# Vacuolar protein sorting-associated protein 11 homolog (Vps11), Mus musculus [Q91W86]

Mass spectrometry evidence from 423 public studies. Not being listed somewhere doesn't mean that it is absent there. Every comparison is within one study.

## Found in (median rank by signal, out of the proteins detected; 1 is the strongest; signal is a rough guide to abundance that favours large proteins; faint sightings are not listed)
primary neurons [rank 1100 of 9200 (1 study)]
B16-F10 cells [rank 1000 of 7400 (1 study)]
N9 microglia [rank 1100 of 6300 (1 study)]
marginal zone B cells [rank 1000 of 4900 (1 study)]
splenic marginal zone B cells [rank 1000 of 4900 (1 study)]
thalamus [rank 1400 of 8800 (1 study)]
midbrain [rank 1100 of 5100 (1 study)]
liver sinusoidal endothelial cells [rank 1300 of 6500 (1 study)]
MH22a cells [rank 1300 of 6300 (1 study)]
forebrain excitatory neurons [rank 1100 of 4700 (1 study)]
liver endothelial cells [rank 1000 of 4100 (1 study)]
preosteoclasts [rank 1300 of 5600 (1 study)]
cortical astrocytes [rank 1400 of 6500 (1 study)]
immortalized macrophages [rank 1000 of 3400 (2 studies, 780 to 1300)]
alveolar macrophages [rank 1100 of 4000 (1 study)]
bone marrow-derived macrophages [rank 1300 of 5100 (11 studies, middle half 1300 to 1500)]
cortical neurons (Mus musculus with West Nile virus) [rank 1300 of 4800 (1 study)]
NSC-34 cells [rank 1600 of 6300 (1 study)]
microglia [rank 1500 of 6000 (9 studies, middle half 1500 to 1700)]
activated CD4+ T cells [rank 1400 of 4600 (2 studies, 1000 to 1800)]
gonadal white adipocytes [rank 1800 of 7600 (1 study)]
cultured microglia [rank 1800 of 7000 (1 study)]
podocytes [rank 1600 of 5500 (2 studies, 1400 to 1800)]
astrocytes [rank 1800 of 6800 (2 studies, 1300 to 2300)]
Hoxb8-derived macrophages [rank 1600 of 5100 (2 studies, 1200 to 1900)]
prefrontal cortex [rank 1700 of 5600 (4 studies, 840 to 2300)]
splenic red pulp macrophages [rank 1800 of 6400 (1 study)]
macrophages [rank 1700 of 5500 (2 studies, 1600 to 1700)]
glomeruli [rank 2200 of 9700 (1 study)]
visceral adipose tissue [rank 1800 of 6300 (2 studies, 1200 to 2400)]
immortalized bone marrow-derived macrophages [rank 1600 of 4800 (4 studies, 1300 to 2600)]
subcutaneous adipose tissue [rank 1800 of 6200 (2 studies, 1200 to 2500)]
fibroblasts [rank 2100 of 7900 (1 study)]
brain [rank 1800 of 5800 (35 studies, middle half 1500 to 2600)]
activated B cells [rank 2100 of 7800 (2 studies, 1900 to 2300)]
nucleus pulposus [rank 1600 of 4300 (1 study)]
spinal cord macrophages [rank 2200 of 8400 (1 study)]
B cells [rank 2000 of 6800 (2 studies, 1900 to 2100)]
spinal cord stem cell cultures [rank 1700 of 4900 (1 study)]
kidney glomerulus [rank 2300 of 8800 (1 study)]
spleen B cells [rank 1900 of 5900 (2 studies, 1800 to 2000)]
AML cells [rank 1900 of 5600 (1 study)]
IMG microglial cells [rank 2200 of 7700 (2 studies, 1700 to 2600)]
Hepa 1-6 cells [rank 2200 of 7800 (1 study)]
inhibitory forebrain neurons [rank 1500 of 3800 (1 study)]
ML-1 cells [rank 2200 of 7000 (1 study)]
cortical neurons [rank 2000 of 5800 (6 studies, 1500 to 2700)]
naive CD4+ T cells [rank 1700 of 4200 (2 studies, 1200 to 2200)]
BV-2 cells [rank 2100 of 6200 (3 studies, 1800 to 3000)]
reticulocytes [rank 1200 of 2000 (1 study)]
cultured hippocampal neurons [rank 1800 of 4400 (1 study)]
mast cells [rank 2100 of 6600 (1 study)]
bone marrow-derived macrophages (Mus musculus with Mycobacterium avium) [rank 1200 of 2100 (1 study)]
nucleus accumbens [rank 2000 of 5400 (1 study)]
mini-oocytes [rank 2100 of 6000 (1 study)]
spermatocytes [rank 2300 of 7000 (1 study)]
RAW264.7 cells [rank 2000 of 5300 (3 studies, 1700 to 2100)]
blastocyst [rank 2000 of 5200 (2 studies, 1700 to 2200)]
retina [rank 2100 of 5900 (6 studies, 1200 to 4800)]
iKras PDAC cells [rank 1900 of 5100 (1 study)]
BMA3.1A7 cells [rank 2000 of 5500 (1 study)]
Neuro-2a cells [rank 2300 of 6900 (3 studies, 2300 to 2900)]
C2C12 cells [rank 2200 of 6100 (2 studies, 1800 to 2500)]
MutuDC cells [rank 2200 of 6400 (1 study)]
Hoxb8-derived neutrophils [rank 1700 of 3900 (1 study)]
neural retina [rank 2200 of 6200 (2 studies, 1600 to 2800)]
full-grown oocytes [rank 1800 of 4200 (1 study)]
forebrain [rank 2500 of 7600 (1 study)]
lineage-negative bone marrow cells [rank 1800 of 4000 (1 study)]
glomerular endothelial cells [rank 1800 of 4000 (1 study)]
cerebral cortex [rank 2200 of 5600 (12 studies, middle half 2000 to 2700)]
hippocampal neurons [rank 2500 of 7300 (2 studies, 1900 to 3100)]
colon epithelial cells [rank 2500 of 7300 (2 studies, 1900 to 3100)]
peritoneal macrophages [rank 2400 of 6800 (1 study)]
spermatogonia [rank 2300 of 5900 (2 studies, 2000 to 2600)]
lung tumor [rank 2200 of 5500 (1 study)]
mIMCD-3 cells [rank 2100 of 5100 (2 studies, 2000 to 2300)]
testis [rank 2400 of 6600 (6 studies, 1200 to 3300)]
hypothalamus [rank 2400 of 6200 (6 studies, 1400 to 3300)]
tenocytes [rank 2400 of 6200 (1 study)]
J774A.1 cells [rank 2300 of 5900 (1 study)]
hippocampus [rank 2100 of 4800 (31 studies, middle half 1500 to 2600)]
striatum [rank 2300 of 5700 (7 studies, 840 to 2700)]
dentate gyrus [rank 1900 of 3800 (2 studies, 1400 to 2400)]
induced regulatory T cells [rank 1900 of 3800 (1 study)]
mixed forebrain culture [rank 1800 of 3300 (1 study)]
blood myeloid cells [rank 2400 of 6000 (1 study)]
osteoclasts [rank 1800 of 3400 (1 study)]
spleen [rank 2700 of 7500 (9 studies, middle half 2300 to 3200)]
cerebellum [rank 2500 of 6300 (6 studies, 1600 to 3100)]
blood progenitor cells [rank 2900 of 8300 (1 study)]
late 2-cell embryo [rank 2300 of 5200 (2 studies, 2100 to 2600)]
mesangial cells [rank 1900 of 3500 (1 study)]
heart left ventricle [rank 2300 of 5100 (2 studies, 2200 to 2400)]
MII oocytes [rank 2300 of 5200 (2 studies, 2100 to 2600)]
hepatoma cells [rank 3000 of 8600 (1 study)]
late 1-cell embryo [rank 2400 of 5200 (2 studies, 2000 to 2700)]
quadriceps muscle [rank 1800 of 3100 (1 study)]
muscle stem cells [rank 2500 of 5900 (2 studies, 2000 to 3000)]
bEnd.3 cells [rank 2400 of 5300 (2 studies, 1700 to 3200)]
Th2 cells [rank 2800 of 7200 (2 studies, 2500 to 3100)]
sciatic nerve [rank 2700 of 6400 (5 studies, 2200 to 3200)]
lung [rank 2700 of 6500 (12 studies, middle half 2100 to 3500)]
natural killer cells [rank 2300 of 4600 (1 study)]
B16 cells [rank 2600 of 5600 (1 study)]
small intestine [rank 2700 of 6000 (2 studies, 2500 to 2800)]
ventral tegmental area [rank 2000 of 3200 (1 study)]
pancreatic islets [rank 2900 of 7200 (4 studies, 2800 to 3100)]
intestinal crypts [rank 2100 of 3800 (2 studies, 2100 to 2200)]
intestinal epithelial cells [rank 3000 of 7300 (1 study)]
adipose tissue [rank 2800 of 6500 (1 study)]
epididymal white adipose tissue [rank 2800 of 6200 (3 studies, 2600 to 3300)]
peritoneal exudate cells [rank 2400 of 4700 (1 study)]
lymph node T cells [rank 3000 of 7000 (1 study)]
dorsal root ganglion [rank 3200 of 7900 (3 studies, 2200 to 3200)]
round spermatids [rank 3000 of 7000 (1 study)]
embryonic cerebral cortex [rank 2800 of 6200 (2 studies, 2100 to 3500)]
pericytes [rank 2600 of 5000 (1 study)]
paw skin [rank 3000 of 6900 (2 studies, 2900 to 3100)]
cortex [rank 2700 of 5400 (2 studies, 2400 to 2900)]
olfactory bulb [rank 2600 of 5200 (2 studies, 2500 to 2700)]
bone marrow neutrophils [rank 2300 of 4000 (3 studies, 2200 to 2400)]
frontal cortex [rank 2700 of 5400 (2 studies)]
Hoxb8 progenitor cells [rank 2500 of 4800 (1 study)]
bone marrow inflammatory monocytes [rank 3000 of 6700 (1 study)]
spinal cord neural stem cells [rank 2700 of 5400 (1 study)]
embryo [rank 2700 of 5400 (2 studies, 2200 to 3200)]
colon [rank 3500 of 8800 (3 studies, 1400 to 4700)]
hematopoietic progenitor cells [rank 3000 of 6600 (1 study)]
gonadal adipose tissue [rank 3000 of 6400 (1 study)]
kidney tubules [rank 2900 of 6100 (2 studies, 2300 to 3600)]
lung neutrophils [rank 2400 of 4000 (2 studies, 2100 to 2600)]
cortico-hippocampal neurons [rank 2300 of 3800 (1 study)]
leukemia stem cells [rank 2900 of 6100 (2 studies, 2400 to 3500)]
peritoneal mast cells [rank 2600 of 4700 (1 study)]
skeletal muscle [rank 3000 of 6100 (2 studies, 2500 to 3400)]
kidney [rank 3000 of 6300 (14 studies, middle half 2700 to 3800)]
CD4+ T cells [rank 3300 of 7100 (5 studies, 2400 to 4900)]
ovary [rank 3200 of 6900 (2 studies, 2500 to 4000)]
thoracic aorta [rank 3500 of 7900 (1 study)]
lung fibroblasts [rank 3300 of 7100 (1 study)]
naive CD8+ T cells [rank 2600 of 4300 (1 study)]
cancer-associated fibroblasts [rank 2900 of 5500 (1 study)]
heart [rank 2800 of 4900 (7 studies, 1800 to 4800)]
embryonic fibroblasts [rank 3300 of 6600 (16 studies, middle half 2900 to 3500)]
bone marrow [rank 3500 of 7600 (2 studies, 2900 to 4100)]
liver [rank 3100 of 6000 (41 studies, middle half 2500 to 3500)]
kidney medullary cells [rank 2600 of 4200 (1 study)]
MIN6 cells [rank 3000 of 5600 (2 studies, 1900 to 4200)]
neuroblastoma tumor [rank 3700 of 8200 (2 studies, 3100 to 4200)]
liver-recruited macrophages [rank 2800 of 4600 (1 study)]
embryo head [rank 3500 of 7400 (1 study)]
somites [rank 3600 of 7500 (1 study)]
glomerulus [rank 3300 of 6300 (3 studies, 2700 to 3900)]
CGR8 cells [rank 3200 of 6000 (1 study)]
hepatocytes [rank 3500 of 7100 (2 studies, 2800 to 4200)]
brown adipose tissue [rank 3200 of 6000 (5 studies, 2100 to 4000)]
pancreas [rank 3600 of 7400 (2 studies, 2500 to 4700)]
Ba/F3 cells [rank 3000 of 5300 (2 studies, 3000 to 3100)]
T-cell blasts [rank 2700 of 4100 (1 study)]
cardiac outflow tract [rank 3300 of 6200 (1 study)]
cortical GFP-negative cells [rank 2900 of 4700 (1 study)]
pluripotent stem cells [rank 3500 of 7000 (1 study)]
NIH-3T3 cells [rank 3500 of 6800 (2 studies, 3400 to 3500)]
neocortex [rank 3000 of 5100 (1 study)]
hippocampal CA pyramidal cell layer [rank 2600 of 3800 (1 study)]
posterior presomitic mesoderm [rank 3700 of 7400 (1 study)]
bone marrow monocytes [rank 2700 of 4100 (1 study)]
subcutaneous white adipose tissue [rank 3400 of 6100 (3 studies, 2500 to 3500)]
anterior presomitic mesoderm [rank 3700 of 7500 (1 study)]
embryonic stem cells [rank 3400 of 6200 (12 studies, middle half 3300 to 3700)]
lung adenocarcinoma cells [rank 3300 of 5500 (1 study)]
cardiomyocytes [rank 3300 of 5800 (2 studies, 3100 to 3600)]
left ventricle [rank 3100 of 5000 (2 studies, 3000 to 3200)]
gastruloids [rank 3300 of 5500 (1 study)]
CD8+ T cells [rank 3700 of 6800 (9 studies, middle half 3200 to 4000)]
brain endothelial cells [rank 3600 of 6400 (2 studies, 3300 to 3800)]
primary myoblasts [rank 3500 of 6000 (1 study)]
thymus [rank 4000 of 7900 (2 studies, 3900 to 4200)]
E0771 cells [rank 3500 of 6000 (1 study)]
small cell lung cancer cells [rank 3500 of 5700 (1 study)]
diaphragm [rank 3600 of 6100 (1 study)]
gastric epithelial cells [rank 3100 of 4400 (1 study)]
skin fibroblasts [rank 3400 of 5400 (1 study)]
T cells [rank 3800 of 6800 (2 studies, 3400 to 4300)]
left atrium [rank 3400 of 5300 (2 studies, 3100 to 3700)]
right atrium [rank 3500 of 5500 (2 studies, 3200 to 3800)]
jejunum [rank 4200 of 7600 (2 studies, 3800 to 4600)]
Th17 cells [rank 3800 of 6000 (1 study)]
cytotoxic T cells [rank 4000 of 6800 (3 studies, 3900 to 4300)]
stomach [rank 4300 of 7700 (3 studies, 4200 to 4500)]
intestine [rank 4300 of 7600 (3 studies, 2900 to 5100)]
head [rank 3800 of 5800 (1 study)]
colon epithelium (Mus musculus with Citrobacter rodentium) [rank 4000 of 6300 (1 study)]
femur [rank 4000 of 6200 (1 study)]
forearm bone [rank 4000 of 6400 (1 study)]
large intestine [rank 4400 of 7300 (1 study)]
γδT17 cells [rank 4100 of 6100 (1 study)]
LM3 cells [rank 4000 of 5800 (1 study)]
pancreatic cancer cells [rank 4500 of 7100 (1 study)]

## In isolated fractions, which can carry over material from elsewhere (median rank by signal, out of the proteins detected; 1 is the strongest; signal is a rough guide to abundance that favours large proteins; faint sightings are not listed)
hippocampus, P2 membrane fraction [rank 67 of 2900 (1 study)]
lung, nuclear extract [rank 670 of 7400 (1 study)]
retina, membranes [rank 630 of 4200 (1 study)]
cerebral cortex, synaptic fraction [rank 420 of 1700 (1 study)]
bone marrow-derived macrophages, phagosomes [rank 510 of 2100 (1 study)]
kidney, nuclear extract [rank 1000 of 7200 (1 study)]
brain, membranes [rank 900 of 4300 (2 studies, 860 to 940)]
liver, nuclear extract [rank 1100 of 6500 (1 study)]
cerebral cortex, synaptosomes [rank 1200 of 6400 (2 studies)]
cerebral cortex, cytosol [rank 1400 of 8200 (1 study)]
hippocampus, cytosol [rank 1500 of 7800 (1 study)]
hippocampus, synaptosomes [rank 1200 of 5000 (3 studies, 1200 to 1300)]
C2C12 cells, cytoplasm [rank 1800 of 6900 (1 study)]
striatum, synaptosomes [rank 2100 of 7800 (1 study)]
cerebral cortex, synaptoneurosomes [rank 2400 of 8600 (1 study)]
bone marrow, membranes [rank 2400 of 8900 (1 study)]

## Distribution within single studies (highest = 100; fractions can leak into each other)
brain 100, small intestine 87, spleen 67, lung 65, down to large intestine 34
fractions of neural stem cells: cytosol 100, whole 68, nucleus 29

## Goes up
mTOR inhibitor (5 days) vs normal E4.5, in single pre-implantation mouse embryos: 1.6-fold (n=4)
day 4 neutrophils vs day 0 progenitors, control cells, in neutrophils differentiated from mouse Hoxb8 cells for 4 days vs mouse Hoxb8 cell-derived progenitors, before differentiation: 2-fold (n=3)
E15.5 vs E14, in neocortex lysate of CD-1 mice: 1.5-fold (n=3)
postnatal day 15 vs day 10, in oocytes isolated from mouse ovaries: 1.7-fold (n=6)

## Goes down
LPS + IL-4 stimulation vs naive, in primary B cells from mouse lymph nodes, activated in culture: 1.7-fold (n=3)
activated vs naive, in primary B cells from mouse lymph nodes: 2-fold (n=3)
LPS and IL-4 (24 h) vs naive, in CD19+ B cells sorted from lymph nodes of adult C57BL/6 mice: 1.6-fold (n=3)
anti-CD40 + IL-4 (40 h) vs naive, in B cells purified from lymph nodes of adult C57BL/6 mice: 1.7-fold (n=3)
anti-IgM (40 h) vs naive, in B cells purified from lymph nodes of adult C57BL/6 mice: 2-fold (n=3)
anti-IgM + anti-CD40 (40 h) vs naive, in B cells purified from lymph nodes of adult C57BL/6 mice: 2.2-fold (n=3)
anti-IgM + anti-CD40 + IL-4 (40 h) vs naive, in B cells purified from lymph nodes of adult C57BL/6 mice: 1.8-fold (n=3)
anti-IgM + IL-4 (40 h) vs naive, in B cells purified from lymph nodes of adult C57BL/6 mice: 1.8-fold (n=3)
wild-type C. rodentium-attached cells (6 dpi) vs uninfected, in EpCAM+ colonic epithelial cells sorted from distal colon of C57BL/6 mice: 1.4-fold (n=3)
high-fat diet-induced obesity vs chow-fed control, in inguinal white adipose tissue of adult male C57BL/6J mice: 1.8-fold (n=5)

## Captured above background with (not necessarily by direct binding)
LysoTag lysosome IP vs mock IP, in anti-HA pull-downs from homozygous VPS35 D620N knock-in mouse embryonic fibroblasts: 6.1-fold (n=6)
TMEM192-3xHA anti-HA LysoIP vs untagged background, cells without human APOE, in anti-HA lysosome immunoprecipitates from mouse Neuro-2a neuroblastoma cells: 13-fold (n=3)
TMEM192-3xHA anti-HA LysoIP vs untagged background, cells expressing human APOE3, in anti-HA lysosome immunoprecipitates from mouse Neuro-2a neuroblastoma cells: 17-fold (n=3)
TMEM192-3xHA anti-HA LysoIP vs untagged background, cells expressing human APOE4, in anti-HA lysosome immunoprecipitates from mouse Neuro-2a neuroblastoma cells: 8.5-fold (n=3)

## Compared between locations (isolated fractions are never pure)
MoVes vs small EVs, in extracellular vesicles from mouse 4T1 breast cancer cells: 3-fold higher (n=3)
MoVes vs large EVs, in extracellular vesicles from mouse 4T1 breast cancer cells: 2.1-fold higher (n=3)
brain capillary fraction vs whole brain lysate, in Mus musculus: 2-fold lower (n=4)
isolated brain endothelial cells vs full brain tissue, in Mus musculus: 1.9-fold lower (n=4)
GFP-positive interneurons vs GFP-negative cells, both sham, in Mus musculus: 2-fold higher (n=6)
kidney vs brain, in Mus musculus: 1.6-fold lower (n=2)
kidney vs brain, in Mus musculus: 1.3-fold lower (n=2)
liver vs brain, in Mus musculus: 1.6-fold lower (n=2)
liver vs brain, in Mus musculus: 1.4-fold lower (n=2)
nucleus vs whole cell input, in mouse neural stem cells: 2.2-fold lower (n=4)
nucleus vs cytosol, in mouse neural stem cells: 3.4-fold lower (n=4)

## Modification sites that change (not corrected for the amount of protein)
Y737 phosphotyrosine (Q91W86): Fgfr2 lacking exon 18 vs full-length Fgfr2, in mouse NMuMG mammary epithelial cells stably expressing the indicated construct: 2.1-fold higher (n=3)